Title: Staphylococcus aureus SAUSA300_0474 (Putative endoribonuclease L-PSP) [A0A0H2XK95]

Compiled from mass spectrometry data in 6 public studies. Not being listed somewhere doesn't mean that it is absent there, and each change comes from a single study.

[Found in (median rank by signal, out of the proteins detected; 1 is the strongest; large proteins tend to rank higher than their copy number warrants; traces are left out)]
- cultured cells  no. 710 of 1400 (6 studies, 350 to 940)

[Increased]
- 16 h vs 3 h of growth — secreted proteins from Staphylococcus aureus USA300 LAC cultures grown in TSB — 2.2-fold (n=4)

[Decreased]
- 6 µM L15 (5 h) vs DMSO — Staphylococcus aureus USA300 Lac (JE2) cells — 2.5-fold (n=4)
- cefazolin (16 µg/mL) vs untreated — Staphylococcus aureus USA300 JE2 cultures in BHI broth — 2.1-fold (n=3)
- growth on bovine serum vs growth on BHI — Staphylococcus aureus JE2 (MRSA) cultures grown on agar — 3.2-fold (n=5)
- growth in milk vs growth on BHI — Staphylococcus aureus JE2 (MRSA) cultures grown on agar — 5.1-fold (n=5)